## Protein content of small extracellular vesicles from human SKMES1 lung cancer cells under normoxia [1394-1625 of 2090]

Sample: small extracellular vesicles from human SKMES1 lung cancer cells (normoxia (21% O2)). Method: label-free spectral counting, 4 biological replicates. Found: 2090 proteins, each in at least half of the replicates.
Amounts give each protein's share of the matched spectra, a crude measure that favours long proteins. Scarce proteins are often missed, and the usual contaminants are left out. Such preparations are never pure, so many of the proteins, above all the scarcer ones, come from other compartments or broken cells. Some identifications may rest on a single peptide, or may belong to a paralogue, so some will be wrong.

| rank | symbol | protein name | share (ppm) | detected in | annotated in |
| --- | --- | --- | --- | --- | --- |
| 1394 | LMAN2 | Vesicular integral-membrane protein VIP36 | 120 | 4/4 | endoplasmic reticulum and Golgi |
| 1395 | PFDN6 | Prefoldin subunit 6 | 120 | 4/4 |  |
| 1396 | RHOF | Rho-related GTP-binding protein RhoF | 120 | 4/4 | cell membrane and cytoplasm |
| 1397 | GSK3B | Glycogen synthase kinase-3 beta | 120 | 4/4 | cytoplasm and nucleus |
| 1398 | SERPINB6 | Serpin B6 | 120 | 3/4 | cytoplasm |
| 1399 | ACTR1B | Beta-centractin | 120 | 4/4 | cytoplasm and cytoskeleton |
| 1400 | PANX1 | Pannexin-1 | 120 | 4/4 | cell membrane and endoplasmic reticulum |
| 1401 | DPY30 | Protein dpy-30 homolog | 120 | 4/4 | nucleus and Golgi |
| 1402 | PFN2 | Profilin-2 | 120 | 4/4 | cytoplasm and cytoskeleton |
| 1403 | H1-2 | Histone H1.2 | 120 | 4/4 | nucleus and chromosome |
| 1404 | DLST | Dihydrolipoyllysine-residue succinyltransferase component of 2-oxoglutarate dehydrogenase complex, mitochondrial | 120 | 3/4 | mitochondrion and nucleus |
| 1405 | CEMIP | Cell migration-inducing and hyaluronan-binding protein | 120 | 4/4 | nucleus and cytoplasm |
| 1406 | SERINC2 | Serine incorporator 2 | 120 | 4/4 | cell membrane |
| 1407 | FDXR | NADPH:adrenodoxin oxidoreductase, mitochondrial | 120 | 4/4 | mitochondrion |
| 1408 | EFEMP1 | EGF-containing fibulin-like extracellular matrix protein 1 | 120 | 4/4 | secreted and extracellular space |
| 1409 | TMED10 | Transmembrane emp24 domain-containing protein 10 | 120 | 4/4 | endoplasmic reticulum and Golgi |
| 1410 | DAG1 | Dystroglycan 1 | 120 | 4/4 | secreted and extracellular space |
| 1411 | CHD4 | Chromodomain-helicase-DNA-binding protein 4 | 120 | 4/4 | nucleus and cytoplasm |
| 1412 | MAN2A1 | Alpha-mannosidase 2 | 120 | 3/4 | Golgi |
| 1413 | MALL | MAL-like protein | 120 | 3/4 | membrane |
| 1414 | LAPTM4A | Lysosomal-associated transmembrane protein 4A | 120 | 3/4 | endomembrane system |
| 1415 | VAC14 | Protein VAC14 homolog | 120 | 4/4 | endosome membrane and microsome membrane |
| 1416 | CGAS | Cyclic GMP-AMP synthase | 120 | 4/4 | nucleus and chromosome |
| 1417 | UPP1 | Uridine phosphorylase 1 | 120 | 3/4 |  |
| 1418 | ATP6V0A2 | V-type proton ATPase 116 kDa subunit a 2 | 110 | 3/4 | cell membrane and endosome membrane |
| 1419 | CC2D1A | Coiled-coil and C2 domain-containing protein 1A | 110 | 3/4 | cytoplasm and nucleus |
| 1420 | GMPPB | Mannose-1-phosphate guanylyltransferase catalytic subunit beta | 110 | 3/4 | cytoplasm |
| 1421 | ALDH2 | Aldehyde dehydrogenase, mitochondrial | 110 | 4/4 | mitochondrion |
| 1422 | RNF213 | E3 ubiquitin-protein ligase RNF213 | 110 | 3/4 | cytoplasm and cytosol |
| 1423 | RAB31 | Ras-related protein Rab-31 | 110 | 4/4 | Golgi and early endosome |
| 1424 | UBE2L3 | Ubiquitin-conjugating enzyme E2 L3 | 110 | 4/4 | nucleus and cytoplasm |
| 1425 | TPP1 | Tripeptidyl-peptidase 1 | 110 | 3/4 | lysosome and melanosome |
| 1426 | CPSF1 | Cleavage and polyadenylation specificity factor subunit 1 | 110 | 4/4 | nucleus and nucleoplasm |
| 1427 | SRP14 | Signal recognition particle 14 kDa protein | 110 | 4/4 | cytoplasm |
| 1428 | ECM1 | Extracellular matrix protein 1 | 110 | 4/4 | secreted and extracellular space |
| 1429 | PMAIP1 | Phorbol-12-myristate-13-acetate-induced protein 1 | 110 | 4/4 | mitochondrion |
| 1430 | IPO9 | Importin-9 | 110 | 3/4 | cytoplasm and nucleus |
| 1431 | RHOB | Rho-related GTP-binding protein RhoB | 110 | 4/4 | late endosome membrane and cell membrane |
| 1432 | ABCA1 | Phospholipid-transporting ATPase ABCA1 | 110 | 4/4 | cell membrane and endosome |
| 1433 | COPE | Coatomer subunit epsilon | 110 | 4/4 | cytoplasm and Golgi |
| 1434 | TOM1 | Target of Myb1 membrane trafficking protein | 110 | 3/4 | cytoplasm and endosome membrane |
| 1435 | COCH | Cochlin | 110 | 4/4 | secreted and extracellular space |
| 1436 | GFUS | GDP-L-fucose synthase | 110 | 4/4 |  |
| 1437 | ARCN1 | Coatomer subunit delta | 110 | 4/4 | cytoplasm and Golgi |
| 1438 | RNF13 | E3 ubiquitin-protein ligase RNF13 | 110 | 3/4 | endoplasmic reticulum and late endosome membrane |
| 1439 | AP3B1 | AP-3 complex subunit beta-1 | 110 | 4/4 | cytoplasmic vesicle and clathrin-coated vesicle membrane |
| 1440 | CYB5B | Cytochrome b5 type B | 110 | 4/4 | mitochondrion |
| 1441 | FXR1 | RNA-binding protein FXR1 | 110 | 4/4 | cytoplasm and cytoplasmic ribonucleoprotein granule |
| 1442 | LYPLA1 | Acyl-protein thioesterase 1 | 110 | 4/4 | cytoplasm and cell membrane |
| 1443 | POLR2E | DNA-directed RNA polymerases I, II, and III subunit RPABC1 | 110 | 4/4 | nucleus and nucleolus |
| 1444 | TM4SF1 | Transmembrane 4 L6 family member 1 | 110 | 3/4 | membrane |
| 1445 | SLC43A2 | Large neutral amino acids transporter small subunit 4 | 110 | 4/4 | cell membrane and basolateral cell membrane |
| 1446 | SNRPC | U1 small nuclear ribonucleoprotein C | 110 | 4/4 | nucleus |
| 1447 | S100A6 | Protein S100-A6 | 110 | 4/4 | nucleus and cytoplasm |
| 1448 | F2R | Proteinase-activated receptor 1 | 110 | 4/4 | cell membrane |
| 1449 | FAH | Fumarylacetoacetase | 110 | 4/4 |  |
| 1450 | TPR | Nucleoprotein TPR | 110 | 4/4 | nucleus and nuclear pore complex |
| 1451 | ARL1 | ADP-ribosylation factor-like protein 1 | 110 | 4/4 | Golgi and membrane |
| 1452 | RTN3 | Reticulon-3 | 110 | 4/4 | endoplasmic reticulum and Golgi |
| 1453 | HEXB | Beta-hexosaminidase subunit beta | 110 | 4/4 | lysosome and cytoplasmic vesicle |
| 1454 | SLC6A8 | Sodium- and chloride-dependent creatine transporter 1 | 110 | 3/4 | cell membrane and apical cell membrane |
| 1455 | RPL31 | Large ribosomal subunit protein eL31 | 110 | 4/4 | cytoplasm |
| 1456 | CRYBG1 | Beta/gamma crystallin domain-containing protein 1 | 110 | 4/4 |  |
| 1457 | ADAR | Double-stranded RNA-specific adenosine deaminase | 110 | 4/4 | cytoplasm and nucleus |
| 1458 | TACO1 | Translational activator of cytochrome c oxidase 1 | 110 | 3/4 | mitochondrion |
| 1459 | SRSF7 | Serine/arginine-rich splicing factor 7 | 110 | 4/4 | nucleus and cytoplasm |
| 1460 | RELL1 | RELT-like protein 1 | 110 | 4/4 | cell membrane |
| 1461 | BTF3 | Transcription factor BTF3 | 110 | 4/4 | cytoplasm and nucleus |
| 1462 | GOT1 | Aspartate aminotransferase, cytoplasmic | 110 | 3/4 | cytoplasm |
| 1463 | WBP2 | WW domain-binding protein 2 | 110 | 4/4 | cytoplasm and nucleus |
| 1464 | NRSN2 | Neurensin-2 | 110 | 3/4 | membrane |
| 1465 | TUBB2A | Tubulin beta-2A chain | 110 | 4/4 | cytoplasm and cytoskeleton |
| 1466 | MYO6 | Unconventional myosin-VI | 110 | 4/4 | Golgi and nucleus |
| 1467 | SET | Protein SET | 110 | 4/4 | cytoplasm and cytosol |
| 1468 | ADAM17 | Disintegrin and metalloproteinase domain-containing protein 17 | 110 | 3/4 | cell membrane |
| 1469 | IGFBP7 | Insulin-like growth factor-binding protein 7 | 110 | 3/4 | secreted |
| 1470 | APOE | Apolipoprotein E | 89 | 4/4 | secreted and extracellular space |
| 1471 | SMPDL3B | Acid sphingomyelinase-like phosphodiesterase 3b | 89 | 4/4 | secreted and cell membrane |
| 1472 | GMFB | Glia maturation factor beta | 89 | 4/4 |  |
| 1473 | LRRFIP1 | Leucine-rich repeat flightless-interacting protein 1 | 89 | 4/4 | nucleus and cytoplasm |
| 1474 | OXCT1 | Succinyl-CoA:3-ketoacid coenzyme A transferase 1, mitochondrial | 89 | 4/4 | mitochondrion |
| 1475 | TGFB2 | Transforming growth factor beta-2 proprotein | 89 | 4/4 | secreted and extracellular space |
| 1476 | PMPCB | Mitochondrial-processing peptidase subunit beta | 89 | 4/4 | mitochondrion |
| 1477 | PFDN5 | Prefoldin subunit 5 | 89 | 3/4 | nucleus and cytoplasm |
| 1478 | SLC47A1 | Multidrug and toxin extrusion protein 1 | 89 | 4/4 | cell membrane and apical cell membrane |
| 1479 | MYL3 | Myosin light chain 3 | 89 | 3/4 |  |
| 1480 | EMP3 | Epithelial membrane protein 3 | 89 | 4/4 | membrane |
| 1481 | AP3D1 | AP-3 complex subunit delta-1 | 89 | 4/4 | cytoplasm and Golgi |
| 1482 | RPA2 | Replication protein A 32 kDa subunit | 89 | 4/4 | nucleus and pml body |
| 1483 | SKP1 | S-phase kinase-associated protein 1 | 89 | 4/4 |  |
| 1484 | P3H1 | Prolyl 3-hydroxylase 1 | 89 | 4/4 | endoplasmic reticulum and secreted |
| 1485 | RRAGC | Ras-related GTP-binding protein C | 89 | 3/4 | cytoplasm and nucleus |
| 1486 | DBI | Acyl-CoA-binding protein | 87 | 4/4 | endoplasmic reticulum and Golgi |
| 1487 | DDX39A | ATP-dependent RNA helicase DDX39A | 87 | 3/4 | nucleus and cytoplasm |
| 1488 | DNAJA4 | DnaJ homolog subfamily A member 4 | 87 | 3/4 | membrane |
| 1489 | CHMP2B | Charged multivesicular body protein 2b | 87 | 4/4 | cytoplasm and cytosol |
| 1490 | SH3BGRL3 | SH3 domain-binding glutamic acid-rich-like protein 3 | 87 | 4/4 | cytoplasm and cytosol |
| 1491 | ARL3 | ADP-ribosylation factor-like protein 3 | 87 | 3/4 | Golgi and cytoplasm |
| 1492 | GINM1 | Glycoprotein integral membrane protein 1 | 87 | 3/4 | membrane |
| 1493 | PDXK | Pyridoxal kinase | 87 | 4/4 | cytoplasm and cytosol |
| 1494 | DAAM1 | Disheveled-associated activator of morphogenesis 1 | 87 | 4/4 | cytoplasm and cytoskeleton |
| 1495 | INPP5A | Inositol polyphosphate-5-phosphatase A | 87 | 4/4 | cell membrane and cell projection |
| 1496 | PGLS | 6-phosphogluconolactonase | 87 | 4/4 | cytoplasm |
| 1497 | DAZAP1 | DAZ-associated protein 1 | 87 | 4/4 | cytoplasm and nucleus |
| 1498 | UCHL3 | Ubiquitin carboxyl-terminal hydrolase isozyme L3 | 87 | 4/4 | cytoplasm |
| 1499 | CRYZ | Quinone oxidoreductase | 87 | 3/4 | cytoplasm |
| 1500 | LRP5 | Low-density lipoprotein receptor-related protein 5 | 87 | 4/4 | membrane and endoplasmic reticulum |
| 1501 | SF3B5 | Splicing factor 3B subunit 5 | 87 | 4/4 | nucleus |
| 1502 | COPS8 | COP9 signalosome complex subunit 8 | 87 | 4/4 | cytoplasm and nucleus |
| 1503 | FZD7 | Frizzled-7 | 87 | 4/4 | cell membrane and endosome membrane |
| 1504 | TRIM32 | E3 ubiquitin-protein ligase TRIM32 | 87 | 4/4 | cytoplasm and mitochondrion |
| 1505 | LRRC8E | Volume-regulated anion channel subunit LRRC8E | 87 | 3/4 | cell membrane and endoplasmic reticulum |
| 1506 | PCDHB7 | Protocadherin beta-7 | 87 | 4/4 | cell membrane |
| 1507 | TXNIP | Thioredoxin-interacting protein | 87 | 4/4 | cytoplasm and nucleus |
| 1508 | GFPT1 | Glutamine--fructose-6-phosphate aminotransferase [isomerizing] 1 | 87 | 4/4 |  |
| 1509 | NRAS | GTPase NRas | 87 | 4/4 | cell membrane and Golgi |
| 1510 | SNX1 | Sorting nexin-1 | 87 | 4/4 | endosome membrane and Golgi |
| 1511 | TRAPPC3 | Trafficking protein particle complex subunit 3 | 87 | 4/4 | Golgi and endoplasmic reticulum |
| 1512 | EPHX1 | Epoxide hydrolase 1 | 87 | 4/4 | microsome membrane and endoplasmic reticulum |
| 1513 | SAE1 | SUMO-activating enzyme subunit 1 | 87 | 4/4 | nucleus |
| 1514 | EVI2A | Protein EVI2A | 87 | 4/4 | membrane |
| 1515 | ATP6V0C | V-type proton ATPase 16 kDa proteolipid subunit c | 87 | 3/4 | cytoplasmic vesicle and clathrin-coated vesicle membrane |
| 1516 | GGCT | Gamma-glutamylcyclotransferase | 87 | 4/4 |  |
| 1517 | CHMP4A | Charged multivesicular body protein 4a | 87 | 4/4 | cytoplasmic vesicle membrane and late endosome membrane |
| 1518 | MBOAT7 | Membrane-bound acylglycerophosphatidylinositol O-acyltransferase MBOAT7 | 87 | 4/4 | endoplasmic reticulum |
| 1519 | NTNG1 | Netrin-G1 | 87 | 4/4 | cell membrane |
| 1520 | AP2S1 | AP-2 complex subunit sigma | 87 | 4/4 | cell membrane and membrane |
| 1521 | SV2A | Synaptic vesicle glycoprotein 2A | 87 | 4/4 | presynapse and cytoplasmic vesicle |
| 1522 | DDT | D-dopachrome decarboxylase | 87 | 4/4 | cytoplasm |
| 1523 | COPZ1 | Coatomer subunit zeta-1 | 87 | 4/4 | cytoplasm and Golgi |
| 1524 | SSRP1 | FACT complex subunit SSRP1 | 87 | 3/4 | nucleus and nucleolus |
| 1525 | HAT1 | Histone acetyltransferase type B catalytic subunit | 87 | 3/4 | nucleus and mitochondrion |
| 1526 | GLS | Glutaminase kidney isoform, mitochondrial | 87 | 3/4 | mitochondrion and cytoplasm |
| 1527 | PDIA4 | Protein disulfide-isomerase A4 | 87 | 3/4 | endoplasmic reticulum and melanosome |
| 1528 | BTN3A3 | Butyrophilin subfamily 3 member A3 | 87 | 3/4 | cell membrane |
| 1529 | COPS7B | COP9 signalosome complex subunit 7b | 87 | 3/4 | cytoplasm and nucleus |
| 1530 | ACTBL2 | Beta-actin-like protein 2 | 87 | 3/4 | cytoplasm and cytoskeleton |
| 1531 | RASA3 | Ras GTPase-activating protein 3 | 87 | 3/4 | cell membrane |
| 1532 | SBDS | Ribosome maturation protein SBDS | 87 | 4/4 | cytoplasm and nucleus |
| 1533 | STK10 | Serine/threonine-protein kinase 10 | 87 | 3/4 | cell membrane |
| 1534 | CDC42SE2 | CDC42 small effector protein 2 | 87 | 3/4 | cytoplasm and cytoskeleton |
| 1535 | MAN1A1 | Mannosyl-oligosaccharide 1,2-alpha-mannosidase IA | 87 | 4/4 | Golgi |
| 1536 | TRIP10 | Cdc42-interacting protein 4 | 87 | 4/4 | cytoplasm and cytoskeleton |
| 1537 | MACROH2A2 | Core histone macro-H2A.2 | 87 | 3/4 | nucleus and chromosome |
| 1538 | SMARCE1 | SWI/SNF-related matrix-associated actin-dependent regulator of chromatin subfamily E member 1 | 87 | 4/4 | nucleus |
| 1539 | FN3KRP | Ketosamine-3-kinase | 87 | 4/4 |  |
| 1540 | SLC16A2 | Monocarboxylate transporter 8 | 87 | 4/4 | cell membrane and apical cell membrane |
| 1541 | ADAM15 | Disintegrin and metalloproteinase domain-containing protein 15 | 87 | 4/4 | endomembrane system and cell junction |
| 1542 | KCMF1 | E3 ubiquitin-protein ligase KCMF1 | 87 | 4/4 | cytoplasm and late endosome |
| 1543 | STAMBP | STAM-binding protein | 87 | 3/4 | nucleus and membrane |
| 1544 | PRKCSH | Glucosidase 2 subunit beta | 87 | 4/4 | endoplasmic reticulum |
| 1545 | ALDOC | Fructose-bisphosphate aldolase C | 87 | 4/4 |  |
| 1546 | RPL36AL | Ribosomal protein eL42-like | 87 | 4/4 | cytoplasm |
| 1547 | ADAMTS1 | A disintegrin and metalloproteinase with thrombospondin motifs 1 | 87 | 4/4 | secreted and extracellular space |
| 1548 | SEPTIN8 | Septin-8 | 87 | 4/4 | cytoplasm and cytoskeleton |
| 1549 | HMGB1 | High mobility group protein B1 | 87 | 4/4 | nucleus and chromosome |
| 1550 | ZDHHC14 | Palmitoyltransferase ZDHHC14 | 87 | 4/4 | endoplasmic reticulum and Golgi |
| 1551 | RPL26L1 | Ribosomal protein uL24-like | 87 | 4/4 |  |
| 1552 | H3BN98 | 40S ribosomal protein S15a | 87 | 4/4 |  |
| 1553 | PRKAA1 | 5'-AMP-activated protein kinase catalytic subunit alpha-1 | 87 | 4/4 | cytoplasm and nucleus |
| 1554 | KPNA1 | Importin subunit alpha-5 | 87 | 4/4 | cytoplasm and nucleus |
| 1555 | PNMA5 | Paraneoplastic antigen-like protein 5 | 87 | 4/4 | nucleus |
| 1556 | TM9SF1 | Transmembrane 9 superfamily member 1 | 87 | 4/4 |  |
| 1557 | KCNN4 | Intermediate conductance calcium-activated potassium channel protein 4 | 87 | 4/4 | cell membrane and cell projection |
| 1558 | RCN1 | Reticulocalbin-1 | 87 | 4/4 | endoplasmic reticulum |
| 1559 | CSTB | Cystatin-B | 87 | 4/4 | cytoplasm and nucleus |
| 1560 | BRK1 | Protein BRICK1 | 87 | 4/4 | cytoplasm and cytoskeleton |
| 1561 | EIF4E | Eukaryotic translation initiation factor 4E | 87 | 4/4 | cytoplasm and p-body |
| 1562 | BZW1 | eIF5-mimic protein 2 | 87 | 3/4 |  |
| 1563 | IFI16 | Gamma-interferon-inducible protein 16 | 87 | 4/4 | nucleus and cytoplasm |
| 1564 | STC2 | Stanniocalcin-2 | 87 | 4/4 | secreted |
| 1565 | DPP3 | Dipeptidyl peptidase 3 | 87 | 4/4 | cytoplasm and cytosol |
| 1566 | STAT1 | Signal transducer and activator of transcription 1-alpha/beta | 87 | 4/4 | cytoplasm and nucleus |
| 1567 | PPME1 | Protein phosphatase methylesterase 1 | 87 | 4/4 |  |
| 1568 | SRSF10 | Serine/arginine-rich splicing factor 10 | 87 | 4/4 | nucleus and cytoplasm |
| 1569 | ALDH1B1 | Aldehyde dehydrogenase X, mitochondrial | 87 | 4/4 | mitochondrion |
| 1570 | PNP | Purine nucleoside phosphorylase | 86 | 4/4 | cytoplasm |
| 1571 | ABHD14B | Putative protein-lysine deacylase ABHD14B | 86 | 3/4 | cytoplasm and nucleus |
| 1572 | INSR | Insulin receptor | 86 | 3/4 | cell membrane and late endosome |
| 1573 | CNN2 | Calponin-2 | 86 | 4/4 |  |
| 1574 | TTLL12 | Tubulin--tyrosine ligase-like protein 12 | 86 | 4/4 | cytoplasm and midbody |
| 1575 | OXSR1 | Serine/threonine-protein kinase OSR1 | 86 | 4/4 | cytoplasm |
| 1576 | AHNAK2 | Protein AHNAK2 | 86 | 4/4 | nucleus |
| 1577 | CAPG | Macrophage-capping protein | 86 | 4/4 | nucleus and cytoplasm |
| 1578 | XPNPEP1 | Xaa-Pro aminopeptidase 1 | 86 | 3/4 | cytoplasm and cytosol |
| 1579 | SRSF6 | Serine/arginine-rich splicing factor 6 | 86 | 4/4 | nucleus |
| 1580 | EXOSC6 | Exosome complex component MTR3 | 86 | 4/4 | cytoplasm and nucleus |
| 1581 | APLP2 | Amyloid beta precursor like protein 2 | 86 | 4/4 | cell membrane and nucleus |
| 1582 | ME2 | NAD-dependent malic enzyme, mitochondrial | 86 | 3/4 | mitochondrion |
| 1583 | STARD3NL | STARD3 N-terminal-like protein | 86 | 4/4 | late endosome membrane |
| 1584 | HYOU1 | Hypoxia up-regulated protein 1 | 86 | 3/4 | endoplasmic reticulum |
| 1585 | VDAC1 | Non-selective voltage-gated ion channel VDAC1 | 86 | 4/4 | mitochondrion and cell membrane |
| 1586 | RNMT | mRNA cap guanine-N(7) methyltransferase | 86 | 4/4 | nucleus |
| 1587 | NDUFAF2 | NADH dehydrogenase [ubiquinone] 1 alpha subcomplex assembly factor 2 | 86 | 4/4 | mitochondrion |
| 1588 | ADGRG1 | Adhesion G-protein coupled receptor G1 | 86 | 4/4 | cell membrane and secreted |
| 1589 | KRAS | GTPase KRas | 86 | 4/4 | cell membrane and endomembrane system |
| 1590 | IL10RB | Interleukin-10 receptor subunit beta | 86 | 4/4 | membrane |
| 1591 | CSNK1G1 | Casein kinase I isoform gamma-1 | 86 | 4/4 | cytoplasm |
| 1592 | NME1 | Nucleoside diphosphate kinase A | 86 | 4/4 | cytoplasm and nucleus |
| 1593 | HRAS | GTPase HRas | 86 | 4/4 | cell membrane and Golgi |
| 1594 | PLSCR4 | Phospholipid scramblase 4 | 86 | 4/4 | cell membrane and nucleus |
| 1595 | SRSF2 | Serine/arginine-rich splicing factor 2 | 86 | 4/4 | nucleus and nucleoplasm |
| 1596 | HNRNPR | Heterogeneous nuclear ribonucleoprotein R | 86 | 4/4 | nucleus and microsome |
| 1597 | TNFAIP2 | Tumor necrosis factor alpha-induced protein 2 | 86 | 4/4 |  |
| 1598 | TBC1D10A | TBC1 domain family member 10A | 86 | 4/4 | cell projection and microvillus |
| 1599 | HSF2BP | Heat shock factor 2-binding protein | 86 | 3/4 | cytoplasm and chromosome |
| 1600 | FAHD2B | Oxaloacetate tautomerase FAHD2B, mitochondrial | 86 | 4/4 | mitochondrion |
| 1601 | AMIGO2 | Amphoterin-induced protein 2 | 86 | 3/4 | cell membrane and nucleus |
| 1602 | FAM20B | Glycosaminoglycan xylosylkinase | 86 | 3/4 | Golgi |
| 1603 | ANTXR1 | Anthrax toxin receptor 1 | 86 | 3/4 | cell membrane and cell projection |
| 1604 | CNOT9 | CCR4-NOT transcription complex subunit 9 | 86 | 3/4 | nucleus and cytoplasm |
| 1605 | EIF1 | Eukaryotic translation initiation factor 1 | 86 | 3/4 | cytoplasm |
| 1606 | DDX6 | Probable ATP-dependent RNA helicase DDX6 | 86 | 3/4 | cytoplasm and p-body |
| 1607 | KIF14 | Kinesin-like protein KIF14 | 86 | 3/4 | nucleus and cytoplasm |
| 1608 | MYCBP | c-Myc-binding protein | 86 | 3/4 | cytoplasm and nucleus |
| 1609 | MBLAC2 | Acyl-coenzyme A thioesterase MBLAC2 | 86 | 3/4 | endoplasmic reticulum and cell membrane |
| 1610 | PRKCI | Protein kinase C iota type | 86 | 3/4 | cytoplasm and membrane |
| 1611 | FZD2 | Frizzled-2 | 86 | 3/4 | membrane and cell membrane |
| 1612 | APMAP | Adipocyte plasma membrane-associated protein | 85 | 2/4 | membrane |
| 1613 | THOC6 | THO complex subunit 6 | 60 | 2/4 | nucleus |
| 1614 | NDRG4 | Protein NDRG4 | 59 | 3/4 | cytoplasm and cytosol |
| 1615 | H2BC19P | Putative histone H2B type 2-D | 59 | 3/4 | nucleus and chromosome |
| 1616 | CHMP1B | Charged multivesicular body protein 1b | 59 | 4/4 | cytoplasm and cytosol |
| 1617 | MOB1A | MOB kinase activator 1A | 59 | 4/4 |  |
| 1618 | RHOC | Rho-related GTP-binding protein RhoC | 59 | 4/4 | cell membrane and cleavage furrow |
| 1619 | TSPYL5 | Testis-specific Y-encoded-like protein 5 | 59 | 4/4 |  |
| 1620 | PIEZO1 | Piezo-type mechanosensitive ion channel component 1 | 59 | 4/4 | endoplasmic reticulum and cell membrane |
| 1621 | BAZ1B | Tyrosine-protein kinase BAZ1B | 59 | 3/4 | nucleus |
| 1622 | TMEM51 | Transmembrane protein 51 | 59 | 4/4 | membrane |
| 1623 | RCC2 | Protein RCC2 | 59 | 4/4 | nucleus and nucleolus |
| 1624 | ORAI1 | Calcium release-activated calcium channel protein 1 | 59 | 4/4 | cell membrane and basolateral cell membrane |
| 1625 | ACVR1 | Activin receptor type-1 | 59 | 4/4 | membrane |